**RNF146, E3 ubiquitin-protein ligase RNF146 in Homo sapiens [Q9NTX7]**

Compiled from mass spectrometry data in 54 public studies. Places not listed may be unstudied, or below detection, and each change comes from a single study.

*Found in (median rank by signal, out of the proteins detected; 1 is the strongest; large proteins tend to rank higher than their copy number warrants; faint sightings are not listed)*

right atrium: no. 3100 of 5200 (1 study)
PANC-1 cells: no. 4400 of 8200 (2 studies, 4200 to 4500)
iPSC-derived neuronal cells: no. 4200 of 7600 (1 study)
cerebral organoids: no. 4100 of 6900 (2 studies, 3700 to 4500)
K562 cells: no. 3900 of 5900 (2 studies, 3200 to 4600)
left ventricle: no. 4300 of 6700 (2 studies)
lentoid bodies: no. 5000 of 8700 (1 study)
HEK293T cells: no. 4700 of 7100 (4 studies, 2600 to 5800)
urothelial cells: no. 4800 of 7500 (1 study)
AML cells: no. 4600 of 6600 (1 study)
iPSC-derived dopaminergic neurons: no. 5300 of 8800 (1 study)
urothelial cells (Homo sapiens with BK polyomavirus): no. 5100 of 7500 (1 study)
renal proximal tubular epithelial cells (Homo sapiens with BK polyomavirus): no. 5200 of 7500 (1 study)
renal proximal tubular epithelial cells: no. 5300 of 7500 (1 study)
prefrontal cortex: no. 5900 of 8500 (1 study)
PSN1 cells: no. 6100 of 8900 (1 study)
SH-SY5Y cells: no. 6600 of 9500 (2 studies, 6400 to 6700)
Huh7 cells: no. 7100 of 10000 (2 studies, 6700 to 7500)

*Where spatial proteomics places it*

cytosol, including cytoskeleton: U251 cells
cytosol: SGBS preadipocytes

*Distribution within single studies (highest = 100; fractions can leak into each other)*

haematopoietic and lymphoid cancer cell lines 100, large intestine cancer cell lines 62, kidney cancer cell lines 58, breast cancer cell lines 56, down to biliary tract cancer cell lines 18
HCC1187 cells 100, BT-549 cells 77, HCC1937 cells 66, LCC2 cells 66, down to HCC1569 cells 40
ALL-PO cells 100, COG-LL-355h cells 53, HPB-ALL cells 49, Kasumi-9 cells 43, down to KARPAS-45 cells 22

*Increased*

covalent PIN1 inhibitor CL71 vs DMSO — cultured human cells — 1.6x (n=2)
covalent PIN1 inhibitor CL74 vs DMSO — cultured human cells — 1.4x (n=2)
14 days of differentiation (PBS) vs undifferentiated — human neural stem cells differentiated in culture for 14 days vs human neural stem cells in culture — 2.2x (n=3)
chronic heat stress 39 °C for 1 day vs 37 °C, Hsp90α knockout — human HEK293T cells — 1.7x (n=3)
chronic heat stress 39 °C for 4 days vs 37 °C, Hsp90α knockout — human HEK293T cells — 1.9x (n=3)
FOXRED1 knockout vs wild type — human HEK293T cells — 1.5x (n=3)
NDUFA8 knockout vs wild type — human HEK293T cells — 1.5x (n=3)
elesclomol with CuCl2 vs vehicle (DMSO) — human HT-1080 fibrosarcoma cells — 1.4x (n=3)
serum starvation (0.01% FBS, 1 day) vs complete medium — proliferative early-passage human IMR90 lung fibroblasts — 1.7x (n=3)
replicative senescence vs proliferative cells — human IMR90 lung fibroblasts — 1.6x (n=4)
day 2 vs day 0 of neuronal differentiation — H9 human embryonic stem cells differentiating into induced neurons by NGN2 induction — 1.5x (n=2)
day 4 vs day 0 of neuronal differentiation — H9 human embryonic stem cells differentiating into induced neurons by NGN2 induction — 1.4x (n=2)
day 6 vs day 0 of neuronal differentiation — H9 human embryonic stem cells differentiating into induced neurons by NGN2 induction — 1.6x (n=2)
day 8 vs day 0 of neuronal differentiation — H9 human embryonic stem cells differentiating into induced neurons by NGN2 induction — 1.9x (n=2); this study has 2 more such comparisons
day 7 of neuronal induction vs undifferentiated iPSCs — human iPSC-derived cells carrying doxycycline-inducible NGN2, cultured feeder-free — 1.7x (n=3)
day 10 of neuronal differentiation vs undifferentiated iPSCs — human KOLF2.1J iPSCs differentiated into neurons in culture — 1.7x (n=5)
day 14 of neuronal differentiation vs undifferentiated iPSCs — human KOLF2.1J iPSCs differentiated into neurons in culture — 1.6x (n=5)
day 21 of neuronal differentiation vs undifferentiated iPSCs — human KOLF2.1J iPSCs differentiated into neurons in culture — 1.5x (n=5)
differentiation day 2 (48 h) vs proliferating myoblasts (day -1) — immortalized human KM155C25 skeletal muscle satellite cells — 1.3x (n=3)
differentiation day 3 (72 h) vs proliferating myoblasts (day -1) — immortalized human KM155C25 skeletal muscle satellite cells — 1.5x (n=3)
differentiation day 4 (96 h) vs proliferating myoblasts (day -1) — immortalized human KM155C25 skeletal muscle satellite cells — 1.4x (n=3)
compound T (48 h) vs DMSO — human LNCaP cells — 1.6x (n=3)
3 nM carfilzomib (16 h) vs DMSO — human OPM2 multiple myeloma cells — 1.4x (n=3)
sotorasib (5 days) vs DMSO — human pancreatic ductal adenocarcinoma cells — 1.6x (n=3)
day 3 vs day 0 of neuronal induction, 2D culture — human ReNcell neural stem cells differentiated into neurons — 1.8x (n=2)
day 8 vs day 0 of neuronal induction, 2D culture — human ReNcell neural stem cells differentiated into neurons — 2.1x (n=2)
day 18 vs day 0 of neuronal induction, 2D culture — human ReNcell neural stem cells differentiated into neurons — 2x (n=2)
DOT1L inhibitor plus EZH2 inhibitor vs DMSO — human SU-DHL-6 diffuse large B cell lymphoma cells — 1.5x (n=4)

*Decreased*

prototypic OROV BeAn infection vs mock — brain organoids derived from human induced pluripotent stem cells — 1.6x (n=3)
embryoid body differentiation vs undifferentiated stem cells — embryoid bodies differentiated from human HS980 embryonic stem cells vs human HS980 embryonic stem cells — 1.3x (n=3)
iPSC 201B7 vs parental dermal fibroblasts — human induced pluripotent stem cells 201B7 vs human dermal fibroblasts HDF1388 in culture — 5x (n=3)
erdafitinib-resistant vs parental — human JMSU1 bladder cancer cells — 1.6x (n=3)
E14 (1 µM, 18 h) vs DMSO — human MM.1S multiple myeloma cells — 1.5x (n=4)
IFN-γ (48 h) vs no IFN-γ, both with negative control siRNA — human NCI-H1944 lung adenocarcinoma cells — 1.3x (n=3)
PRLX-93936 (500 nM, 10 h) vs DMSO — human PANC-1 pancreatic cancer cells — 1.9x (n=3)
12 h after enzymatic dissociation vs undissociated monolayer — human induced pluripotent stem cell-derived retinal pigment epithelium monolayers — 1.6x (n=3)
48 h after enzymatic dissociation vs undissociated monolayer — human induced pluripotent stem cell-derived retinal pigment epithelium monolayers — 1.3x (n=3)
MVA infection (4 h) vs mock-infected (4 h) — PMA-differentiated human THP-1 macrophages — 1.8x (n=2)
MVA infection (12 h) vs mock-infected (12 h) — PMA-differentiated human THP-1 macrophages — 1.9x (n=2)
DON vs untreated — human U1 promonocytic cells latently infected with HIV-1 — 1.4x (n=3)
DON plus prostratin vs untreated — human U1 promonocytic cells latently infected with HIV-1 — 1.7x (n=3)

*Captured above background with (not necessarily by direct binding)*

PARP1-GFP pull-down vs GFP alone, unirradiated — anti-GFP pull-downs from human U2OS (FRT) cells expressing GFP-tagged proteins — quantified only in PARP1 (n=4)

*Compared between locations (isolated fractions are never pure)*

nucleus vs cytosol, resting cells — Homo sapiens CD4+ T cells — 3.2x lower (n=3)
membrane/organelle fraction vs cytosol, resting cells — Homo sapiens CD4+ T cells — 2.5x lower (n=3)